Nedd4l, E3 ubiquitin-protein ligase NEDD4-like, Mus musculus (entries 1 to 162 of 325)

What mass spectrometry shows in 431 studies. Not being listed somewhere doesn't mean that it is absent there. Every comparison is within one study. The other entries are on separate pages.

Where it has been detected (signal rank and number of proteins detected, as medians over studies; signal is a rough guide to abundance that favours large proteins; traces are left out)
* tendon  #150 of 2300 (1 study)
* embryonic cerebral cortex  #430 of 6200 (2 studies, 370 to 490)
* MH22a cells  #480 of 6300 (1 study)
* pancreatic cancer cells  #640 of 7100 (1 study)
* neocortex  #550 of 5100 (1 study)
* calvarial osteoblasts  #570 of 4800 (1 study)
* thalamus  #1100 of 8800 (1 study)
* CGR8 cells  #950 of 6000 (1 study)
* neuroblastoma tumor  #1200 of 8200 (2 studies, 1100 to 1200)
* dentate gyrus  #790 of 3800 (2 studies, 640 to 940)
* B16-F10 cells  #1200 of 7400 (1 study)
* subcutaneous white adipose tissue  #1100 of 6100 (3 studies, 860 to 3000)
* primary myoblasts  #1100 of 6000 (1 study)
* aortic root  #740 of 2400 (1 study)
* C2C12 myoblasts  #630 of 1700 (1 study)
* cortical neurons (Mus musculus with West Nile virus)  #1100 of 4800 (1 study)
* mast cells  #1300 of 6600 (1 study)
* ML-1 cells  #1400 of 7000 (1 study)
* gonadal white adipocytes  #1400 of 7600 (1 study)
* spinal cord stem cell cultures  #1500 of 7700 (1 study)
* lymph node fibroblastic reticular cells  #870 of 2800 (1 study)
* cortical neurons  #1300 of 5500 (7 studies, 820 to 1600)
* kidney glomerulus  #1700 of 8800 (1 study)
* Hepa 1-6 cells  #1600 of 7800 (1 study)
* thoracic aorta  #1700 of 7900 (1 study)
* lung fibroblasts  #1600 of 7100 (1 study)
* cultured hippocampal neurons  #1300 of 4400 (1 study)
* cerebral microvessels  #930 of 2300 (1 study)
* pancreatic islets  #1800 of 8400 (3 studies, 1700 to 3600)
* NCU10K cells  #1200 of 3600 (1 study)
* prefrontal cortex  #1500 of 5600 (4 studies, 1100 to 2400)
* podocytes  #1700 of 7400 (1 study)
* blastocyst  #1300 of 4400 (3 studies, 630 to 1600)
* pericytes  #1400 of 5000 (1 study)
* dorsal root ganglion  #1800 of 7900 (3 studies, 1600 to 1900)
* cancer-associated fibroblasts  #1600 of 5500 (1 study)
* C2C12 myotubes  #1300 of 3800 (3 studies, 740 to 3600)
* B16 cells  #1600 of 5600 (1 study)
* hepatoma cells  #2000 of 8600 (1 study)
* retinal progenitor cells  #1500 of 4700 (1 study)
* sciatic nerve  #1700 of 6400 (5 studies, 1300 to 2200)
* thymus  #1900 of 7900 (2 studies, 1700 to 2200)
* NIH-3T3 cells  #1500 of 4900 (7 studies, 480 to 2600)
* blood myeloid cells  #1700 of 6000 (1 study)
* AML12 cells  #1700 of 5600 (2 studies, 1600 to 1800)
* iKras PDAC cells  #1600 of 5100 (1 study)
* visceral adipose tissue  #1800 of 6300 (2 studies, 1300 to 2300)
* embryonic fibroblasts  #1800 of 6600 (16 studies, middle half 1100 to 2500)
* subcutaneous adipose tissue  #1800 of 6200 (2 studies, 1100 to 2500)
* striatum  #1700 of 5700 (7 studies, 1200 to 2600)
* cerebral cortex  #1600 of 5000 (13 studies, middle half 1300 to 2200)
* epididymal white adipose tissue  #1700 of 5500 (4 studies, 870 to 2200)
* primary neurons  #2200 of 9200 (1 study)
* fetal liver HSPCs  #1400 of 3800 (1 study)
* Ba/F3 cells  #1700 of 5300 (2 studies, 1400 to 2100)
* hippocampal neurons  #2000 of 7300 (2 studies)
* neural stem cells  #1900 of 6000 (2 studies, 650 to 3100)
* intestinal crypts  #1500 of 3800 (2 studies, 1200 to 1800)
* back skin  #1500 of 3600 (1 study)
* colon epithelium (Mus musculus with Citrobacter rodentium)  #1900 of 6300 (1 study)
* Pfa1 cells  #1600 of 4100 (1 study)
* kidney medullary cells  #1600 of 4200 (1 study)
* C2C12 cells  #2100 of 7200 (1 study)
* dentate gyrus granule cell layer  #1500 of 3700 (1 study)
* glomeruli  #2500 of 9700 (1 study)
* skin fibroblasts  #1800 of 5400 (1 study)
* frontal cortex  #1800 of 5400 (2 studies, 1400 to 2300)
* hippocampal CA pyramidal cell layer  #1500 of 3800 (1 study)
* hippocampus  #1700 of 4500 (35 studies, middle half 1500 to 2100)
* embryonic stem cells  #1800 of 5100 (20 studies, middle half 1000 to 2600)
* pancreas  #1900 of 5300 (2 studies, 1700 to 2100)
* brain  #2000 of 5700 (36 studies, middle half 1600 to 2300)
* corpus callosum  #1900 of 5100 (2 studies, 1700 to 2200)
* pancreatic cancer organoids  #1900 of 5100 (1 study)
* Hoxb8 progenitor cells  #1900 of 4800 (1 study)
* tenocytes  #2100 of 6200 (1 study)
* jejunum  #2400 of 7600 (2 studies, 1800 to 3000)
* microglia  #2300 of 6800 (4 studies, 1800 to 4600)
* lung tumor  #2000 of 5500 (1 study)
* reticulocytes  #1200 of 2000 (1 study)
* bEnd.3 cells  #2100 of 5600 (1 study)
* hypothalamus  #2200 of 6200 (6 studies, 1700 to 3000)
* reprogrammed hepatocytes  #1700 of 3800 (1 study)
* embryo head  #2400 of 7400 (1 study)
* colon  #2500 of 7500 (5 studies, 1600 to 4100)
* gastruloids  #2100 of 5000 (1 study)
* cortical cultures  #1500 of 2700 (2 studies, 590 to 2400)
* forebrain  #2500 of 7600 (1 study)
* LLC cells  #2200 of 5500 (1 study)
* colon epithelial cells  #2200 of 5800 (4 studies, 1700 to 3200)
* forearm bone  #2400 of 6400 (1 study)
* Paneth cells  #2000 of 4600 (1 study)
* spinal cord  #2200 of 5300 (2 studies, 1900 to 2400)
* cortico-hippocampal neurons  #1800 of 3800 (1 study)
* liver sinusoidal endothelial cells  #2400 of 6500 (1 study)
* naive CD4+ T cells  #2000 of 4200 (2 studies, 1500 to 2500)
* head  #2300 of 5800 (1 study)
* retina  #2300 of 5400 (6 studies, 1500 to 4300)
* femur  #2400 of 6200 (1 study)
* cerebellum  #2400 of 5700 (8 studies, middle half 2200 to 2500)
* intestinal organoids  #2100 of 4600 (1 study)
* adipose tissue  #2500 of 6500 (1 study)
* nucleus accumbens  #2300 of 5400 (1 study)
* small cell lung cancer cells  #2400 of 5700 (1 study)
* lung  #2500 of 6300 (15 studies, middle half 2100 to 3000)
* pelvis  #2500 of 6100 (1 study)
* calvaria  #2200 of 4600 (1 study)
* liver endothelial cells  #2100 of 4100 (1 study)
* brown adipose tissue  #2200 of 4700 (8 studies, middle half 1700 to 3200)
* Paneth cells (Mus musculus with Salmonella enterica)  #2200 of 4600 (1 study)
* cecum  #2100 of 4200 (1 study)
* forepaw  #1900 of 3500 (1 study)
* mIMCD-3 cells  #2400 of 5100 (2 studies, 2300 to 2400)
* midbrain  #2400 of 5100 (1 study)
* heart left ventricle  #2400 of 5100 (1 study)
* stomach  #3000 of 7700 (3 studies, 2800 to 4100)
* mammary tumor cells  #1800 of 2700 (1 study)
* hematopoietic progenitor cells  #2800 of 6600 (1 study)
* fibroblasts  #2700 of 6400 (2 studies, 2400 to 3000)
* T cells  #2800 of 6800 (2 studies, 2700 to 3000)
* large intestine  #2900 of 7300 (1 study)
* ileum  #2700 of 6100 (1 study)
* testis  #2700 of 5900 (3 studies, 1500 to 3600)
* peritoneal mast cells  #2400 of 4700 (1 study)
* proximal colon  #2700 of 5900 (1 study)
* Purkinje cells  #1800 of 2600 (1 study)
* Th2 cells  #3000 of 7100 (1 study)
* distal colon  #2800 of 6000 (1 study)
* glomerulus  #2800 of 6100 (3 studies, 2200 to 3800)
* IMG microglial cells  #3200 of 7700 (2 studies, 3000 to 3400)
* E0771 cells  #2800 of 6000 (1 study)
* intestine  #3200 of 7800 (2 studies, 2500 to 4000)
* brain endothelial cells  #2700 of 5500 (3 studies, 2300 to 3300)
* spermatogonia  #3200 of 7300 (1 study)
* BV-2 cells  #2900 of 6200 (3 studies, 2100 to 4500)
* bone marrow-derived macrophages  #3000 of 6300 (5 studies, 2400 to 3600)
* small intestine  #2900 of 6000 (2 studies, 2700 to 3200)
* mini-oocytes  #2900 of 6000 (1 study)
* activated B cells  #3400 of 7800 (2 studies, 3200 to 3500)
* kidney  #3000 of 6000 (15 studies, middle half 2500 to 3300)
* astrocytes  #3200 of 6800 (2 studies, 2900 to 3500)
* inhibitory forebrain neurons  #2400 of 3800 (1 study)
* bone marrow neutrophils  #2300 of 3400 (1 study)
* liver  #3200 of 6500 (22 studies, middle half 2500 to 4100)
* gonadal adipose tissue  #3200 of 6400 (1 study)
* induced regulatory T cells  #2500 of 3800 (1 study)
* spinal cord neural stem cells  #3000 of 5400 (1 study)
* bone marrow inflammatory monocytes  #3300 of 6700 (1 study)
* spleen B cells  #3100 of 5900 (2 studies, 2800 to 3500)
* macrophages  #3000 of 5500 (2 studies, 2300 to 3800)
* LM3 cells  #3100 of 5800 (1 study)
* bone marrow  #3600 of 7600 (2 studies, 3400 to 3800)
* preosteoclasts  #3100 of 5600 (1 study)
* neural retina  #3300 of 6200 (2 studies, 3200 to 3400)
* Hoxb8-derived neutrophils  #2600 of 3900 (1 study)
* pancreatic epithelial cells  #3100 of 5400 (1 study)
* cortex  #3100 of 5400 (2 studies, 1800 to 4500)
* heart  #2900 of 4500 (9 studies, middle half 2200 to 3300)
* kidney tubules  #3500 of 6600 (1 study)
* right ventricle  #3000 of 5000 (2 studies, 2600 to 3500)
* MEF cells  #3100 of 5100 (1 study)
* colon (Mus musculus with Citrobacter rodentium)  #3000 of 4700 (1 study)